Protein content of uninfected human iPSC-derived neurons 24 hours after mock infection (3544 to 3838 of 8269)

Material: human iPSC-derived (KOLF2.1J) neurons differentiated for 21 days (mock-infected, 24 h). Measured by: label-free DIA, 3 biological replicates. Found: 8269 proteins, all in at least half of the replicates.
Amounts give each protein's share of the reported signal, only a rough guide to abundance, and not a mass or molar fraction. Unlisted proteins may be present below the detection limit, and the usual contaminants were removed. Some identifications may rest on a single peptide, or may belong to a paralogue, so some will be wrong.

- TIMM22 – Mitochondrial import inner membrane translocase subunit Tim22	20 ppm
- FMN2 – Formin-2	20 ppm
- OSBPL1A – Oxysterol-binding protein-related protein 1	20 ppm
- TSC1 – Hamartin	20 ppm
- PUM3 – Pumilio homolog 3	20 ppm
- PDCL3 – Phosducin-like protein 3	20 ppm
- CLIP1 – CAP-Gly domain-containing linker protein 1	20 ppm
- KYAT1 – Kynurenine--oxoglutarate transaminase 1	20 ppm
- METTL3 – N(6)-adenosine-methyltransferase catalytic subunit METTL3	20 ppm
- SHC3 – SHC-transforming protein 3	20 ppm
- TIMP2 – Metalloproteinase inhibitor 2	20 ppm
- PPFIA1 – Liprin-alpha-1	20 ppm
- VPS35L – VPS35 endosomal protein-sorting factor-like	20 ppm
- HEXB – Beta-hexosaminidase subunit beta	20 ppm
- SYT17 – Synaptotagmin-17	20 ppm
- CDK9 – Cyclin-dependent kinase 9	20 ppm
- MAGI2 – Membrane-associated guanylate kinase, WW and PDZ domain-containing protein 2	20 ppm
- IPO13 – Importin-13	20 ppm
- RFT1 – Man(5)GlcNAc(2)-PP-dolichol translocation protein RFT1	20 ppm
- MRPS21 – Small ribosomal subunit protein bS21m	20 ppm
- PMM1 – Phosphomannomutase 1	20 ppm
- SLC25A36 – Solute carrier family 25 member 36	20 ppm
- NUBPL – Iron-sulfur cluster transfer protein NUBPL	20 ppm
- TBC1D7 – TBC1 domain family member 7	20 ppm
- MRPL27 – Large ribosomal subunit protein bL27m	20 ppm
- NME2P1 – Putative nucleoside diphosphate kinase	20 ppm
- VTI1A – Vesicle transport through interaction with t-SNAREs homolog 1A	20 ppm
- ZNF428 – Zinc finger protein 428	20 ppm
- APOE – Apolipoprotein E	20 ppm
- FAM171B – Protein FAM171B	20 ppm
- ASPH – Aspartyl/asparaginyl beta-hydroxylase	20 ppm
- RBBP5 – Retinoblastoma-binding protein 5	20 ppm
- CTR9 – RNA polymerase-associated protein CTR9 homolog	20 ppm
- RNF157/MGRN1 – E3 ubiquitin ligase RNF157	20 ppm
- PLOD3 – Multifunctional procollagen lysine hydroxylase and glycosyltransferase LH3	20 ppm
- MBD3 – Methyl-CpG-binding domain protein 3	20 ppm
- AKT3 – RAC-gamma serine/threonine-protein kinase	20 ppm
- LZTS1 – Leucine zipper putative tumor suppressor 1	20 ppm
- CNOT2 – CCR4-NOT transcription complex subunit 2	20 ppm
- SLC9A7 – Sodium/hydrogen exchanger 7	20 ppm
- ECHDC1 – Ethylmalonyl-CoA decarboxylase	20 ppm
- YIPF4 – Protein YIPF4	20 ppm
- TRAPPC10 – Trafficking protein particle complex subunit 10	20 ppm
- ANAPC7 – Anaphase-promoting complex subunit 7	20 ppm
- SEC16A – Protein transport protein Sec16A	20 ppm
- GPM6B – Neuronal membrane glycoprotein M6-b	20 ppm
- GALNT16 – Polypeptide N-acetylgalactosaminyltransferase 16	20 ppm
- SLC12A7 – Solute carrier family 12 member 7	20 ppm
- EBF3/EBF4/EBF1 – Transcription factor COE3	20 ppm
- ARHGAP39 – Rho GTPase-activating protein 39	20 ppm
- SMARCA1 – SWI/SNF-related matrix-associated actin-dependent regulator of chromatin subfamily A member 1	20 ppm
- CNOT10 – CCR4-NOT transcription complex subunit 10	20 ppm
- MTR – Methionine synthase	20 ppm
- ZMYND8 – MYND-type zinc finger-containing chromatin reader ZMYND8	20 ppm
- CLSTN3 – Calsyntenin-3	20 ppm
- RIMOC1 – RAB7A-interacting MON1-CCZ1 complex subunit 1	20 ppm
- MAP7D3 – MAP7 domain-containing protein 3	20 ppm
- SYNRG – Synergin gamma	20 ppm
- MFN1 – Mitofusin-1	20 ppm
- RBM6 – RNA-binding protein 6	20 ppm
- RABGAP1L – Rab GTPase-activating protein 1-like	20 ppm
- MT-ATP8 – ATP synthase F(0) complex subunit 8	20 ppm
- PLEKHA6 – Pleckstrin homology domain-containing family A member 6	20 ppm
- ENY2 – Transcription and mRNA export factor ENY2	20 ppm
- LIMS1 – LIM and senescent cell antigen-like-containing domain protein 1	20 ppm
- VEZT – Vezatin	20 ppm
- ZMIZ1 – Zinc finger MIZ domain-containing protein 1	20 ppm
- SREK1 – Splicing regulatory glutamine/lysine-rich protein 1	20 ppm
- PUS1 – Pseudouridylate synthase 1 homolog	20 ppm
- NHEJ1 – Non-homologous end-joining factor 1	20 ppm
- DCP1A – mRNA-decapping enzyme 1A	20 ppm
- ABHD6 – Monoacylglycerol lipase ABHD6	20 ppm
- SCO1 – Protein SCO1 homolog, mitochondrial	20 ppm
- SV2C – Synaptic vesicle glycoprotein 2C	20 ppm
- XAB2 – Pre-mRNA-splicing factor SYF1	20 ppm
- PPTC7 – Protein phosphatase PTC7 homolog	20 ppm
- C2orf69 – Mitochondrial protein C2orf69	20 ppm
- SMARCAD1 – SWI/SNF-related matrix-associated actin-dependent regulator of chromatin subfamily A containing DEAD/H box 1	20 ppm
- ABRAXAS2 – BRISC complex subunit Abraxas 2	20 ppm
- ABCB10 – ATP-binding cassette sub-family B member 10, mitochondrial	20 ppm
- PIK3C3 – Phosphatidylinositol 3-kinase catalytic subunit type 3	20 ppm
- HPF1 – Histone PARylation factor 1	19 ppm
- PTGR3 – Prostaglandin reductase 3	19 ppm
- CAPN7 – Calpain-7	19 ppm
- ARIH1 – E3 ubiquitin-protein ligase ARIH1	19 ppm
- USP4 – Ubiquitin carboxyl-terminal hydrolase 4	19 ppm
- BCAP29 – B-cell receptor-associated protein 29	19 ppm
- PBRM1 – Protein polybromo-1	19 ppm
- RBSN – Rabenosyn-5	19 ppm
- YBEY – Endoribonuclease YbeY	19 ppm
- ABHD5 – 1-acylglycerol-3-phosphate O-acyltransferase ABHD5	19 ppm
- KLHL22 – Kelch-like protein 22	19 ppm
- TENM2 – Teneurin-2	19 ppm
- SYMPK – Symplekin	19 ppm
- TELO2 – Telomere length regulation protein TEL2 homolog	19 ppm
- MTMR6 – Phosphatidylinositol-3,5-bisphosphate 3-phosphatase MTMR6	19 ppm
- LMTK3 – Serine/threonine-protein kinase LMTK3	19 ppm
- RBM22 – Pre-mRNA-splicing factor RBM22	19 ppm
- FKBP5 – Peptidyl-prolyl cis-trans isomerase FKBP5	19 ppm
- HECTD1 – E3 ubiquitin-protein ligase HECTD1	19 ppm
- PTRH2 – Peptidyl-tRNA hydrolase 2, mitochondrial	19 ppm
- GLA – Alpha-galactosidase A	19 ppm
- OPTN – Optineurin	19 ppm
- ASTN1 – Astrotactin-1	19 ppm
- ADGRL1 – Adhesion G protein-coupled receptor L1	19 ppm
- UNG – Uracil-DNA glycosylase	19 ppm
- NCAN – Neurocan core protein	19 ppm
- MMP15 – Matrix metalloproteinase-15	19 ppm
- USP8 – Ubiquitin carboxyl-terminal hydrolase 8	19 ppm
- ARHGAP12 – Rho GTPase-activating protein 12	19 ppm
- TRIM32 – E3 ubiquitin-protein ligase TRIM32	19 ppm
- PCLO – Protein piccolo	19 ppm
- COMMD4 – COMM domain-containing protein 4	19 ppm
- SUPT6H – Transcription elongation factor SPT6	19 ppm
- MRPL10 – Large ribosomal subunit protein uL10m	19 ppm
- MCM2 – DNA replication licensing factor MCM2	19 ppm
- TRPV2 – Transient receptor potential cation channel subfamily V member 2	19 ppm
- ARL10 – ADP-ribosylation factor-like protein 10	19 ppm
- PPP1R10 – Serine/threonine-protein phosphatase 1 regulatory subunit 10	19 ppm
- DNMT1 – DNA (cytosine-5)-methyltransferase 1	19 ppm
- DR1 – Protein Dr1	19 ppm
- RNF20 – E3 ubiquitin-protein ligase BRE1A	19 ppm
- SMPD4 – Sphingomyelin phosphodiesterase 4	19 ppm
- PLCB3 – 1-phosphatidylinositol 4,5-bisphosphate phosphodiesterase beta-3	19 ppm
- TAMM41 – Phosphatidate cytidylyltransferase, mitochondrial	19 ppm
- NIBAN2 – Protein Niban 2	19 ppm
- SLC16A1 – Monocarboxylate transporter 1	19 ppm
- PDE4DIP – Myomegalin	19 ppm
- CDK16 – Cyclin-dependent kinase 16	19 ppm
- NELFB – Negative elongation factor B	19 ppm
- EZR – Ezrin	19 ppm
- GDNF – Glial cell line-derived neurotrophic factor	19 ppm
- GALC – Galactocerebrosidase	19 ppm
- RNF25 – E3 ubiquitin-protein ligase RNF25	19 ppm
- KIRREL3 – Kin of IRRE-like protein 3	19 ppm
- IDS – Iduronate 2-sulfatase	19 ppm
- UFSP2 – Ufm1-specific protease 2	19 ppm
- PDZRN3 – E3 ubiquitin-protein ligase PDZRN3	19 ppm
- OTULIN – Ubiquitin thioesterase otulin	19 ppm
- ZMYM2 – Zinc finger MYM-type protein 2	19 ppm
- FADS1 – Acyl-CoA (8-3)-desaturase	19 ppm
- BACE1 – Beta-secretase 1	19 ppm
- COMMD5 – COMM domain-containing protein 5	19 ppm
- SAP30BP – SAP30-binding protein	19 ppm
- AS3MT – Arsenite methyltransferase	19 ppm
- COA3 – Cytochrome c oxidase assembly factor 3 homolog, mitochondrial	19 ppm
- MAP3K12 – Mitogen-activated protein kinase kinase kinase 12	19 ppm
- MARS2 – Methionine--tRNA ligase, mitochondrial	19 ppm
- PVR – Poliovirus receptor	19 ppm
- SHC4/SHC1 – SHC-transforming protein 4	19 ppm
- SCO2 – Protein SCO2 homolog, mitochondrial	19 ppm
- AP4S1 – AP-4 complex subunit sigma-1	19 ppm
- POU3F2 – POU domain, class 3, transcription factor 2	19 ppm
- SNCB – Beta-synuclein	19 ppm
- NEK1 – Serine/threonine-protein kinase Nek1	19 ppm
- SMARCD3 – SWI/SNF-related matrix-associated actin-dependent regulator of chromatin subfamily D member 3	19 ppm
- SEL1L – Protein sel-1 homolog 1	19 ppm
- TBC1D10A – TBC1 domain family member 10A	19 ppm
- TBL2 – Transducin beta-like protein 2	19 ppm
- HDDC2 – 5'-deoxynucleotidase HDDC2	19 ppm
- MTIF2 – Translation initiation factor IF-2, mitochondrial	19 ppm
- CHURC1 – Protein Churchill	19 ppm
- GK/GK3 – Glycerol kinase	19 ppm
- ZMYM3 – Zinc finger MYM-type protein 3	19 ppm
- ETFDH – Electron transfer flavoprotein-ubiquinone oxidoreductase, mitochondrial	19 ppm
- PGM2 – Phosphopentomutase	19 ppm
- MTFP1 – Mitochondrial fission process protein 1	19 ppm
- PFDN4 – Prefoldin subunit 4	19 ppm
- NOC3L – Nucleolar complex protein 3 homolog	19 ppm
- OS9 – Protein OS-9	19 ppm
- PSMG2 – Proteasome assembly chaperone 2	19 ppm
- ANKRD44/ANKRD28 – Serine/threonine-protein phosphatase 6 regulatory ankyrin repeat subunit B	19 ppm
- RETREG2 – Reticulophagy regulator 2	19 ppm
- PTPRD – Receptor-type tyrosine-protein phosphatase delta	19 ppm
- WASH2P/WASH3P/WASHC1 – WAS protein family homolog 2	19 ppm
- ZFAND1 – AN1-type zinc finger protein 1	19 ppm
- GRIA4 – Glutamate receptor 4	19 ppm
- CTSA – Lysosomal protective protein	19 ppm
- ZDHHC17 – Palmitoyltransferase ZDHHC17	19 ppm
- DYSF – Dysferlin	19 ppm
- GEMIN4 – Gem-associated protein 4	19 ppm
- HECW2 – E3 ubiquitin-protein ligase HECW2	19 ppm
- SLIT1 – Slit homolog 1 protein	19 ppm
- NUP188 – Nucleoporin NUP188	19 ppm
- EXTL2 – Exostosin-like 2	18 ppm
- PRRC1 – Protein PRRC1	18 ppm
- TSPAN18 – Tetraspanin-18	18 ppm
- PANK1 – Pantothenate kinase 1	18 ppm
- NIFK – MKI67 FHA domain-interacting nucleolar phosphoprotein	18 ppm
- NELFA – Negative elongation factor A	18 ppm
- PPP4R3A – Serine/threonine-protein phosphatase 4 regulatory subunit 3A	18 ppm
- OSGEPL1 – tRNA N6-adenosine threonylcarbamoyltransferase, mitochondrial	18 ppm
- PRKAB2/PRKAB1 – 5'-AMP-activated protein kinase subunit beta-2	18 ppm
- CDC73 – Parafibromin	18 ppm
- PHAF1 – Phagosome assembly factor 1	18 ppm
- FKBP7 – Peptidyl-prolyl cis-trans isomerase FKBP7	18 ppm
- OSBPL2 – Oxysterol-binding protein-related protein 2	18 ppm
- CDKN2AIP – CDKN2A-interacting protein	18 ppm
- PRKD3/PRKD2 – Serine/threonine-protein kinase D3	18 ppm
- NUFIP2 – FMR1-interacting protein NUFIP2	18 ppm
- SPNS1 – Protein spinster homolog 1	18 ppm
- COL6A1 – Collagen alpha-1(VI) chain	18 ppm
- CACNA1B – Voltage-dependent N-type calcium channel subunit alpha-1B	18 ppm
- CEMIP2 – Cell surface hyaluronidase CEMIP2	18 ppm
- GOPC – Golgi-associated PDZ and coiled-coil motif-containing protein	18 ppm
- PON1 – Serum paraoxonase/arylesterase 1	18 ppm
- NIPA1 – Magnesium transporter NIPA1	18 ppm
- HS6ST1/HS6ST3 – Heparan-sulfate 6-O-sulfotransferase 1	18 ppm
- ATP6V1F – V-type proton ATPase subunit F	18 ppm
- LIMK1 – LIM domain kinase 1	18 ppm
- CACNA1E – Voltage-dependent R-type calcium channel subunit alpha-1E	18 ppm
- MRPL43 – Large ribosomal subunit protein mL43	18 ppm
- RBMS1 – RNA-binding motif, single-stranded-interacting protein 1	18 ppm
- HMGN2/HMGN4 – Non-histone chromosomal protein HMG-17	18 ppm
- RFC5 – Replication factor C subunit 5	18 ppm
- TRAPPC8 – Trafficking protein particle complex subunit 8	18 ppm
- LMNA – Prelamin-A/C	18 ppm
- RPL7L1 – Ribosomal protein uL30-like	18 ppm
- AUP1 – Lipid droplet-regulating VLDL assembly factor AUP1	18 ppm
- PGBD5 – PiggyBac transposable element-derived protein 5	18 ppm
- PSEN2 – Presenilin-2	18 ppm
- SEMA4B – Semaphorin-4B	18 ppm
- RAPGEF2 – Rap guanine nucleotide exchange factor 2	18 ppm
- FRMD4A – FERM domain-containing protein 4A	18 ppm
- PWP2 – Periodic tryptophan protein 2 homolog	18 ppm
- MYD88 – Myeloid differentiation primary response protein MyD88	18 ppm
- PMEL – Melanocyte protein PMEL	18 ppm
- TIMM17B – Mitochondrial import inner membrane translocase subunit Tim17-B	18 ppm
- ATOX1 – Copper transport protein ATOX1	18 ppm
- AAAS – Aladin	18 ppm
- PAPOLA – Poly(A) polymerase alpha	18 ppm
- MLLT11 – Protein AF1q	18 ppm
- FER/FES – Tyrosine-protein kinase Fer	18 ppm
- EXOSC2 – Exosome complex component RRP4	18 ppm
- BRIX1 – Ribosome biogenesis protein BRX1 homolog	18 ppm
- ARHGEF10L – Rho guanine nucleotide exchange factor 10-like protein	18 ppm
- PRR3 – Proline-rich protein 3	18 ppm
- TOR2A – Prosalusin	18 ppm
- PML – Protein PML	18 ppm
- RRP1B – Ribosomal RNA processing protein 1 homolog B	18 ppm
- RCOR2 – REST corepressor 2	18 ppm
- RGMA – Repulsive guidance molecule A	18 ppm
- AMFR – E3 ubiquitin-protein ligase AMFR	18 ppm
- SYVN1 – E3 ubiquitin-protein ligase synoviolin	18 ppm
- ADPGK – ADP-dependent glucokinase	18 ppm
- CCDC93 – Coiled-coil domain-containing protein 93	18 ppm
- NKIRAS1 – NF-kappa-B inhibitor-interacting Ras-like protein 1	18 ppm
- RTN4IP1 – NAD(P)H oxidoreductase RTN4IP1, mitochondrial	18 ppm
- WASHC2A/WASHC2C – WASH complex subunit 2A	18 ppm
- PHIP/BRWD1 – PH-interacting protein	18 ppm
- ABHD17B – Alpha/beta hydrolase domain-containing protein 17B	18 ppm
- EIF1AY – Eukaryotic translation initiation factor 1A, Y-chromosomal	18 ppm
- THOC1 – THO complex subunit 1	18 ppm
- D2HGDH – D-2-hydroxyglutarate dehydrogenase, mitochondrial	18 ppm
- SDK2 – Protein sidekick-2	18 ppm
- DENND10/DENND10P1 – DENN domain-containing protein 10	18 ppm
- TAGLN2 – Transgelin-2	18 ppm
- CELF5 – CUGBP Elav-like family member 5	18 ppm
- OVCA2 – Esterase OVCA2	18 ppm
- PTRHD1 – Putative peptidyl-tRNA hydrolase PTRHD1	18 ppm
- ARL6 – ADP-ribosylation factor-like protein 6	18 ppm
- ELAPOR2 – Endosome/lysosome-associated apoptosis and autophagy regulator family member 2	18 ppm
- PELI2 – E3 ubiquitin-protein ligase pellino homolog 2	18 ppm
- DPH5 – Diphthine methyl ester synthase	18 ppm
- RBX1 – E3 ubiquitin-protein ligase RBX1	18 ppm
- BCAS3 – BCAS3 microtubule associated cell migration factor	18 ppm
- MAPK9 – Mitogen-activated protein kinase 9	18 ppm
- SCLY – Selenocysteine lyase	18 ppm
- CMTR1 – Cap-specific mRNA (nucleoside-2'-O-)-methyltransferase 1	18 ppm
- HOOK3 – Protein Hook homolog 3	18 ppm
- STXBP5 – Syntaxin-binding protein 5	18 ppm
- INTS3 – Integrator complex subunit 3	18 ppm
- PGRMC2 – Membrane-associated progesterone receptor component 2	18 ppm
- DNAJB4 – DnaJ homolog subfamily B member 4	18 ppm
- B3GALT6 – Beta-1,3-galactosyltransferase 6	18 ppm
- TMEM169 – Transmembrane protein 169	18 ppm
- SCFD2 – Sec1 family domain-containing protein 2	18 ppm
- NAPRT – Nicotinate phosphoribosyltransferase	18 ppm
- CHD8 – Chromodomain-helicase-DNA-binding protein 8	18 ppm
- BRAP – BRCA1-associated protein	18 ppm
- TPRKB – EKC/KEOPS complex subunit TPRKB	18 ppm
- CAST – Calpastatin	18 ppm
- CWC27 – Spliceosome-associated protein CWC27 homolog	18 ppm
- MRS2 – Magnesium transporter MRS2 homolog, mitochondrial	18 ppm
- RPRD2 – Regulation of nuclear pre-mRNA domain-containing protein 2	18 ppm
- NR2F6 – Nuclear receptor subfamily 2 group F member 6	18 ppm
- ECSIT – Evolutionarily conserved signaling intermediate in Toll pathway, mitochondrial	18 ppm
- FUNDC2 – FUN14 domain-containing protein 2	18 ppm
- PPP6R1 – Serine/threonine-protein phosphatase 6 regulatory subunit 1	18 ppm
- SYNM – Synemin	18 ppm
- SEH1L – Nucleoporin SEH1	18 ppm
- HMGCL – Hydroxymethylglutaryl-CoA lyase, mitochondrial	18 ppm
- TRRAP – Transformation/transcription domain-associated protein	17 ppm
- GPAT4 – Glycerol-3-phosphate acyltransferase 4	17 ppm
- GLCCI1 – Glucocorticoid-induced transcript 1 protein	17 ppm